# Rps6 (Small ribosomal subunit protein eS6), Rattus norvegicus

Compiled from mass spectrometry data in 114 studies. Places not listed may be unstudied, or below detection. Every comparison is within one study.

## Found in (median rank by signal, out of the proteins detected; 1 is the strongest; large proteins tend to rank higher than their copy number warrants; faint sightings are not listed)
• INS-1 cells	no. 57 of 5000 (1 study)
• heart primordium	no. 110 of 7200 (1 study)
• submandibular gland	no. 110 of 4700 (1 study)
• spleen	no. 91 of 2600 (1 study)
• primitive heart tube	no. 160 of 7100 (1 study)
• bone marrow mesenchymal stromal cells	no. 170 of 7300 (1 study)
• atrial cardiomyocytes	no. 140 of 4400 (1 study)
• blood	no. 100 of 1400 (1 study)
• glomerulus	no. 220 of 6200 (1 study)
• INS-1 832/13 cells	no. 160 of 3200 (1 study)
• INS-1E cells	no. 240 of 6300 (2 studies, 130 to 350)
• kidney tubules	no. 240 of 5900 (1 study)
• testis	no. 190 of 3000 (4 studies, 150 to 250)
• thymus	no. 240 of 3800 (1 study)
• R28 cells	no. 280 of 4200 (1 study)
• lung	no. 310 of 5100 (3 studies, 200 to 720)
• prostate	no. 270 of 3900 (1 study)
• PC12 cells	no. 270 of 3600 (3 studies, 260 to 340)
• RCS cells	no. 270 of 3400 (1 study)
• cultured neuronal cells	no. 390 of 6300 (1 study)
• kidney	no. 310 of 4000 (6 studies, 280 to 580)
• skeletal muscle	no. 270 of 2600 (2 studies, 230 to 300)
• NR8383 cells	no. 340 of 3700 (2 studies, 330 to 340)
• biotube graft	no. 230 of 1600 (1 study)
• cortical neurons	no. 420 of 4700 (1 study)
• cardiomyocytes	no. 370 of 3500 (4 studies, 260 to 620)
• liver	no. 360 of 3300 (12 studies, middle half 280 to 420)
• astrocytes	no. 300 of 2200 (2 studies, 270 to 340)
• ovary	no. 320 of 2400 (1 study)
• cardiac fibroblasts	no. 350 of 2800 (1 study)
• medial prefrontal cortex	no. 480 of 4500 (1 study)
• trigeminal ganglion	no. 520 of 4800 (1 study)
• muscle	no. 320 of 1400 (1 study)
• NR8383 macrophages	no. 310 of 1300 (1 study)
• heart ventricle	no. 400 of 2100 (1 study)
• primary hepatocytes	no. 410 of 2200 (1 study)
• oligodendrocyte precursor cells	no. 520 of 3400 (1 study)
• cerebellum molecular layer	no. 650 of 5100 (1 study)
• liver microtissues	no. 270 of 880 (1 study)
• right ventricle	no. 720 of 5300 (1 study)
• cerebral cortex	no. 640 of 3900 (1 study)
• cerebellar white matter	no. 730 of 4900 (1 study)
• right atrium	no. 800 of 5700 (1 study)
• left atrium	no. 790 of 5600 (1 study)
• brain	no. 600 of 3000 (8 studies, middle half 530 to 920)
• left ventricle	no. 870 of 5400 (1 study)
• periodontal ligament	no. 300 of 600 (1 study)
• C6 cells	no. 400 of 1100 (2 studies, 330 to 460)
• heart left ventricle	no. 730 of 3300 (4 studies, 630 to 850)
• frontal cortex	no. 960 of 5800 (2 studies, 540 to 1400)
• nucleus accumbens	no. 1000 of 5900 (2 studies, 910 to 1100)
• cardiomyocyte-neuron co-culture	no. 700 of 2500 (1 study)
• heart	no. 650 of 2100 (14 studies, middle half 500 to 900)
• medial amygdala	no. 950 of 4500 (1 study)
• tibialis anterior muscle	no. 370 of 640 (1 study)
• ependymal cells	no. 520 of 1100 (1 study)
• neurointermediate lobe of pituitary	no. 1400 of 7400 (2 studies)
• hippocampus	no. 1100 of 4400 (9 studies, middle half 670 to 1200)
• spinal cord	no. 1300 of 5500 (4 studies, 490 to 2300)
• neocortex	no. 1000 of 3300 (1 study)
• colon	no. 800 of 1800 (1 study)
• plantaris muscle	no. 630 of 1100 (1 study)
• spinal dorsal horn	no. 930 of 1700 (1 study)
• spermatids	no. 1500 of 4200 (1 study)
• Sertoli cells	no. 1700 of 4400 (1 study)
• urine	no. 1200 of 1900 (1 study)
• spermatocytes	no. 1800 of 4300 (1 study)
• cochlea	no. 1300 of 2000 (1 study)
• visual cortex	no. 1200 of 1900 (1 study)
• lateral septum	no. 1800 of 3800 (1 study)

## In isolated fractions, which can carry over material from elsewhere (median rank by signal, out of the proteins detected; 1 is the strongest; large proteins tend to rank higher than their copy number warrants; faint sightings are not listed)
• INS-1E cells, membranes	no. 110 of 9300 (1 study)
• L6 myoblasts, membranes	no. 100 of 6200 (1 study)
• INS-1E cells, nucleus	no. 170 of 9300 (1 study)
• liver, microsomes	no. 180 of 5400 (1 study)
• INS-1E cells, cytoplasm	no. 330 of 6800 (1 study)
• spermatids, manchette	no. 230 of 1700 (1 study)
• spleen, extracellular matrix extract	no. 130 of 480 (1 study)
• BxPC-3 cells, extracellular vesicles (Homo sapiens with Rattus norvegicus)	no. 200 of 960 (1 study)
• forebrain, nucleus	no. 200 of 850 (1 study)
• brain, synaptic vesicles	no. 430 of 3200 (1 study)
• PC12 cells, culture medium	no. 310 of 1600 (2 studies, 290 to 320)
• cultured neuronal cells, culture medium	no. 420 of 2900 (1 study)
• right ventricle, mitochondria	no. 480 of 2500 (1 study)

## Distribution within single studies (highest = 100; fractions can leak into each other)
• liver 100, spleen 76, skeletal muscle 53, kidney 46, down to brain 28
• liver 100, testis 65, kidney 62, brain 42
• fractions of INS-1E cells: nucleus 100, membranes 64, whole 60, cytoplasm 38

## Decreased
• membrane-enriched fraction of rat L6 myoblast cell line differentiated into myotubes; 3 days of differentiation vs undifferentiated myoblasts: 1.5× (n=3)
• membrane-enriched fraction of rat L6 myoblast cell line differentiated into myotubes; 7-day myotubes vs undifferentiated myoblasts: 1.6× (n=3)

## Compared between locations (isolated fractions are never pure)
• Rattus norvegicus brain; synaptic vesicle fraction vs synaptosome fraction: 1.7× higher (n=3)
• Rattus norvegicus; brain vs liver: 2.4× lower (n=3)
• femoral bone tissue of rats; defect callus with scaffold vs contralateral bone, diabetic rats, 21 days: 1.7× higher (n=4)
• Rattus norvegicus INS-1E cells; cytoplasm vs total lysate: 2.1× lower (n=3)
• Rattus norvegicus; kidney vs liver: 1.7× lower (n=3)
• Rattus norvegicus; liver vs brain: 3.3× higher (n=8, technical repeats)
• Rattus norvegicus; lung vs kidney: 1.5× lower (n=4)
• Rattus norvegicus; skeletal muscle vs liver, both fresh frozen: 2.9× lower (n=4)
• Rattus norvegicus; testis vs liver, both fresh frozen: 1.9× lower (n=4)

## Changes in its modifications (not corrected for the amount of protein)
• S236 phosphorylation (P62755): differentiated rat L6 myotubes; DNP vs untreated: 3.1× lower (n=4)
• S244 phosphorylation (P62755): differentiated rat L6 myotubes; thapsigargin vs untreated: 1.7× lower (n=4)